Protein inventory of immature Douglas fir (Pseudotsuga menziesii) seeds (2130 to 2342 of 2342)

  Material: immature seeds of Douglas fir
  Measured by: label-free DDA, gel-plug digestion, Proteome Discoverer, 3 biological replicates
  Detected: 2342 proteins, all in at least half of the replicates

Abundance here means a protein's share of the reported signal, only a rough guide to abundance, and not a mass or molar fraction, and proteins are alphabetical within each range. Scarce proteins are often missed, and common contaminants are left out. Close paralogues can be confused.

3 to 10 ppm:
  PSME_00000020-RA NAD(P)-binding Rossmann-fold superfamily protein isoform 1
  PSME_00000032-RA probable GPI-anchored adhesin-like protein PGA55 isoform X2
  PSME_00000033-RA probable protein arginine N-methyltransferase 1
  PSME_00000143-RA probable histone H2A.2
  PSME_00000179-RA ADP-ribosylation factor GTPase-activating protein AGD7
  PSME_00000191-RA probable receptor-like protein kinase At5g15080
  PSME_00000378-RA calponin homology domain-containing protein DDB_G0272472
  PSME_00000873-RA DNA-directed RNA polymerase II subunit 1
  PSME_00000878-RA Uncharacterized protein isoform 2
  PSME_00000943-RA probable eukaryotic translation initiation factor 5-1
  PSME_00001062-RA aspartate carbamoyltransferase, chloroplastic
  PSME_00001084-RA probable serine/threonine-protein kinase At4g35230
  PSME_00001632-RA exocyst complex component EXO70A1
  PSME_00001669-RA cysteine-type peptidase, putative
  PSME_00002049-RA E3 ubiquitin-protein ligase RGLG1-like
  PSME_00002595-RA 3-methyl-2-oxobutanoate hydroxymethyltransferase 1, mitochondrial-like
  PSME_00002622-RA dnaJ homolog subfamily B member 4-like
  PSME_00002662-RA 60S ribosomal export protein NMD3
  PSME_00002673-RA sister chromatid cohesion 1 protein 4
  PSME_00002710-RA aldehyde dehydrogenase family 2 member C4 isoform X1
  PSME_00002859-RA elongation factor Ts, mitochondrial
  PSME_00003251-RA large subunit GTPase 1 homolog
  PSME_00003288-RA CCR4-NOT transcription complex subunit 1-like
  PSME_00003498-RA protein MEMO1 homolog
  PSME_00003906-RA D-glycerate 3-kinase, chloroplastic
  PSME_00003939-RA prolycopene isomerase, chloroplastic
  PSME_00004314-RA uninformative
  PSME_00004321-RA probable phenylalanine--tRNA ligase beta subunit
  PSME_00004399-RA expansin-like B1
  PSME_00004525-RA LOW QUALITY PROTEIN: protein FAM184A
  PSME_00005252-RA subtilisin-like protease
  PSME_00005373-RA endophilin-A1
  PSME_00005462-RA leucine-rich repeat extensin-like protein 5
  PSME_00005983-RA caleosin isoform X1
  PSME_00006399-RA 5'-adenylylsulfate reductase 3, chloroplastic
  PSME_00006615-RA DNA replication licensing factor MCM7-like isoform X2
  PSME_00006929-RA ras-related protein RABD1
  PSME_00006963-RA DNA (cytosine-5)-methyltransferase 1-like isoform X2
  PSME_00007088-RA probable phosphomevalonate kinase
  PSME_00007509-RA phosphoglycerate mutase-like protein 1
  PSME_00007758-RA subtilisin-like protease SBT5.3
  PSME_00009108-RA dynamin-related protein 3A
  PSME_00009243-RA aldehyde dehydrogenase family 3 member F1
  PSME_00009281-RA protein translocase subunit SecA, chloroplastic
  PSME_00009929-RA protein pleiotropic regulatory locus 1
  PSME_00010463-RA putative cell division cycle ATPase
  PSME_00010464-RA serine/arginine-rich-splicing factor SR34-like
  PSME_00010900-RA beta-galactosidase 9
  PSME_00011131-RA acetolactate synthase 3, chloroplastic
  PSME_00011256-RA Chaperone binding,ATPase activators
  PSME_00011666-RA Senescence/dehydration-associated protein-related isoform 3
  PSME_00011871-RA FAD synthase
  PSME_00011987-RA splicing factor U2af small subunit B-like
  PSME_00012777-RA Ferredoxin--nitrite reductase
  PSME_00013308-RA BAG family molecular chaperone regulator 1
  PSME_00013514-RA zeatin O-glucosyltransferase-like
  PSME_00013870-RA probable hydroxyacylglutathione hydrolase 2, chloroplast-like
  PSME_00013948-RA fatty acyl-CoA reductase 2-like isoform X2
  PSME_00014007-RA RNA polymerase II degradation factor 1-like isoform X3
  PSME_00014224-RA probable carboxylesterase 15
  PSME_00014481-RA kinesin-13A-like
  PSME_00014939-RA Eukaryotic aspartyl protease family protein, putative isoform 1
  PSME_00015393-RA coatomer subunit beta-1
  PSME_00016489-RA
  PSME_00016651-RA nascent polypeptide-associated complex subunit alpha-like protein 1
  PSME_00016820-RA AMP-activated kinase, gamma regulatory subunit, putative
  PSME_00017062-RA
  PSME_00017110-RA tRNA-dihydrouridine(47) synthase
  PSME_00017292-RA 3-deoxy-manno-octulosonate cytidylyltransferase, mitochondrial-like
  PSME_00017345-RA oxysterol-binding protein-related protein 4C-like isoform X1
  PSME_00017396-RA ureidoglycolate hydrolase, putative
  PSME_00017412-RA 26S proteasome non-ATPase regulatory subunit 9 isoform X1
  PSME_00018015-RA caffeic acid 3-O-methyltransferase
  PSME_00018188-RA pyruvate dehydrogenase (acetyl-transferring) kinase, mitochondrial
  PSME_00018462-RA NtPRp27-like protein precursor
  PSME_00018737-RA dirigent protein 17-like
  PSME_00019301-RA DEAD-box ATP-dependent RNA helicase 8
  PSME_00019374-RA vacuolar protein sorting-associated protein VTA1 homolog
  PSME_00019484-RA putative eukaryotic translation initiation factor 5-2
  PSME_00019499-RA acetylglutamate kinase, chloroplastic-like
  PSME_00020135-RA DNA gyrase subunit B, chloroplastic/mitochondrial-like
  PSME_00020335-RA syntaxin-22
  PSME_00020472-RA O-fucosyltransferase family protein
  PSME_00020574-RA fasciclin-like arabinogalactan protein 4
  PSME_00021154-RA E3 ubiquitin-protein ligase KEG-like isoform X2
  PSME_00022143-RA nucleotide binding protein, putative
  PSME_00022541-RA apoptotic chromatin condensation inducer in the nucleus isoform X1
  PSME_00022970-RA superkiller viralicidic activity 2-like 2
  PSME_00023010-RA nuclear pore membrane glycoprotein 210
  PSME_00023234-RA nuclear pore complex protein NUP98A
  PSME_00023244-RA short-chain dehydrogenase reductase 2a-like
  PSME_00023958-RA homoserine kinase
  PSME_00024263-RA mucin-19-like isoform X2
  PSME_00024375-RA probable glutamate carboxypeptidase 2
  PSME_00025177-RA adenine nucleotide transporter BT1, chloroplastic/mitochondrial
  PSME_00025197-RA protein notum homolog
  PSME_00025493-RA TBC1 domain family member 13-like
  PSME_00026250-RA Lipid transfer protein
  PSME_00026346-RA
  PSME_00026913-RA Cultured cell, putative isoform 1
  PSME_00026943-RA late embryogenesis abundant protein D-34-like
  PSME_00027127-RA RNA-binding protein 47-like
  PSME_00027723-RA aldehyde dehydrogenase family 3 member H1-like isoform X2
  PSME_00027789-RA syntaxin-132
  PSME_00028556-RA putative formamidase C869.04 isoform X3
  PSME_00029755-RA LOW QUALITY PROTEIN: AMP deaminase
  PSME_00030435-RA allantoate deiminase
  PSME_00030740-RA D-isomer specific 2-hydroxyacid dehydrogenase family protein isoform 2
  PSME_00030822-RA peptide-N4-(N-acetyl-beta-glucosaminyl)asparagine amidase A-like isoform X2
  PSME_00031473-RA clathrin interactor EPSIN 2 isoform X3
  PSME_00031690-RA transcription factor BTF3 homolog 4-like isoform X1
  PSME_00031767-RA Zinc finger and BTB domain-containing protein 11 isoform 2, partial
  PSME_00032049-RA NADH dehydrogenase
  PSME_00032160-RA rab proteins geranylgeranyltransferase component A 2 isoform X1
  PSME_00032204-RA serine hydroxymethyltransferase 3, chloroplastic-like
  PSME_00032339-RA LOW QUALITY PROTEIN: lysine-specific histone demethylase 1 homolog 3
  PSME_00032391-RA exocyst complex component SEC10
  PSME_00032582-RA long chain base biosynthesis protein 2a
  PSME_00032882-RA bifunctional riboflavin kinase/FMN phosphatase
  PSME_00032976-RA putative quinone-oxidoreductase homolog, chloroplastic
  PSME_00033188-RA probable pectinesterase/pectinesterase inhibitor 34
  PSME_00033818-RA monocopper oxidase-like protein SKU5
  PSME_00033974-RA probable UDP-arabinose 4-epimerase 2 isoform X1
  PSME_00034024-RA thiamine biosynthetic bifunctional enzyme TH1, chloroplastic isoform X2
  PSME_00034623-RA desiccation-related protein clone PCC6-19-like
  PSME_00034626-RA probable methyltransferase PMT17 isoform X1
  PSME_00035104-RA ferritin-3, chloroplastic
  PSME_00035382-RA ATP-dependent zinc metalloprotease FTSH 5, mitochondrial
  PSME_00035579-RA probable linoleate 9S-lipoxygenase 5
  PSME_00035785-RA PHD finger protein ALFIN-LIKE 4
  PSME_00037658-RA 50S ribosomal protein HLP, mitochondrial
  PSME_00037695-RA putative lysozyme-like protein
  PSME_00037875-RA protein DJ-1 homolog B
  PSME_00038982-RA pyrophosphate-energized vacuolar membrane proton pump-like
  PSME_00039551-RA putative clathrin assembly protein At2g25430
  PSME_00041964-RA probable tocopherol O-methyltransferase, chloroplastic
  PSME_00042297-RA glutathione s-transferase, putative
  PSME_00042511-RA Thioredoxin
  PSME_00042689-RA bifunctional dihydroflavonol 4-reductase/flavanone 4-reductase
  PSME_00043538-RA Vacuolar protein sorting-associated protein 62
  PSME_00044892-RA splicing factor 3B subunit 3
  PSME_00045694-RA caffeoylshikimate esterase
  PSME_00046409-RA thioredoxin-like 2, chloroplastic
  PSME_00047154-RA not_annotated
  PSME_00047537-RA glucan endo-1,3-beta-glucosidase
  PSME_00048649-RA heterogeneous nuclear ribonucleoprotein 1
  PSME_00049240-RA Os08g0473800, partial
  PSME_00049316-RA LOW QUALITY PROTEIN: early nodulin-like protein 2
  PSME_00051893-RA L-lactate dehydrogenase A-like
  PSME_00052033-RA non-specific phospholipase C4 isoform X1
  PSME_00053009-RA small nuclear ribonucleoprotein-associated proteins B and B'
  PSME_00053391-RA Nitroreductase family protein isoform 1
  PSME_00053481-RA major allergen Pru ar 1
  PSME_00055362-RA glutathione S-transferase U17-like
  PSME_00056562-RA UDP-glycosyltransferase 73D1-like
  PSME_00056584-RA ataxin-3 homolog isoform X2

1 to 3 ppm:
  PSME_00000034-RA Plasma membrane
  PSME_00000402-RA protease Do-like 5, chloroplastic
  PSME_00000580-RA clustered mitochondria protein-like isoform X2
  PSME_00001854-RA 28 kDa ribonucleoprotein, chloroplastic isoform X2
  PSME_00002052-RA Polymerase/histidinol phosphatase-like
  PSME_00003012-RA ABC transporter C family member 2
  PSME_00003116-RA aromatic amino acid hydroxylase, partial
  PSME_00003184-RA 60S ribosomal protein L24-1 isoform 1
  PSME_00004319-RA probable phenylalanine--tRNA ligase beta subunit
  PSME_00004443-RA UDP-N-acetylglucosamine diphosphorylase 1
  PSME_00004672-RA brefeldin A-inhibited guanine nucleotide-exchange protein 5 isoform X2
  PSME_00005764-RA alpha,alpha-trehalose-phosphate synthase
  PSME_00005765-RA putative chromatin-remodeling complex ATPase chain
  PSME_00005887-RA laccase-12
  PSME_00006659-RA heat shock 70 kDa protein 14-like
  PSME_00006949-RA translational activator GCN1-like isoform X1
  PSME_00007346-RA DNA-directed RNA polymerase II subunit RPB2
  PSME_00008057-RA zeta-carotene desaturase, chloroplastic/chromoplastic
  PSME_00009109-RA dynamin-related protein 3A-like
  PSME_00009744-RA protein TUNICAMYCIN INDUCED 1
  PSME_00010658-RA importin subunit beta-1
  PSME_00011841-RA LOW QUALITY PROTEIN: triacylglycerol lipase 2-like
  PSME_00011878-RA short-chain dehydrogenase TIC 32, chloroplastic
  PSME_00015976-RA FACT complex subunit SSRP1
  PSME_00017714-RA DEAD-box ATP-dependent RNA helicase 20
  PSME_00018255-RA oleoyl-acyl carrier protein thioesterase 2, chloroplastic
  PSME_00018260-RA remodeling and spacing factor 1 isoform X1
  PSME_00018556-RA (DL)-glycerol-3-phosphatase 2 isoform X1
  PSME_00019788-RA expansin-B16-like
  PSME_00021906-RA D-2-hydroxyglutarate dehydrogenase, mitochondrial isoform X2
  PSME_00023630-RA caffeoylshikimate esterase-like isoform X1
  PSME_00025819-RA dentin sialophosphoprotein-like isoform X3
  PSME_00026527-RA katanin p60 ATPase-containing subunit A1
  PSME_00026748-RA Multimeric translocon complex in the outer envelope membrane 132
  PSME_00027505-RA mitogen-activated protein kinase homolog NTF6
  PSME_00029766-RA GHMP kinase-related family protein
  PSME_00032499-RA CCR4-NOT transcription complex subunit 1-like isoform X3
  PSME_00034549-RA nicastrin
  PSME_00035741-RA Calmodulin-binding protein isoform 1
  PSME_00035873-RA linoleate 13S-lipoxygenase 3-1, chloroplastic-like
  PSME_00036543-RA leucine-rich repeat receptor-like protein kinase TDR isoform X1
  PSME_00038214-RA ankyrin repeat domain-containing protein, chloroplastic
  PSME_00041217-RA pumilio homolog 2-like
  PSME_00044099-RA RNA-binding protein PNO1
  PSME_00044352-RA dehydrin Rab18-like
  PSME_00045480-RA mannose-1-phosphate guanylyltransferase 1-like isoform X1
  PSME_00045632-RA Multimeric translocon complex in the outer envelope membrane 132
  PSME_00048393-RA tRNA pseudouridine synthase A, mitochondrial-like
  PSME_00050097-RA mitogen-activated protein kinase homolog NTF6
  PSME_00051380-RA LOW QUALITY PROTEIN: U5 small nuclear ribonucleoprotein 200 kDa helicase-like
  PSME_00054700-RA UDP-glycosyltransferase 85A2-like
  PSME_00055005-RA DNA-directed RNA polymerases IV and V subunit 2
  PSME_00056311-RA UDP-glycosyltransferase 73C3
  PSME_00056615-RA arogenate dehydratase/prephenate dehydratase 6, chloroplastic-like
  PSME_00057055-RA LOW QUALITY PROTEIN: H/ACA ribonucleoprotein complex subunit 4-like

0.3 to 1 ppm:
  PSME_00011313-RA uncharacterized Rho GTPase-activating protein At5g61530 isoform X2
  PSME_00044806-RA thioredoxin X, chloroplastic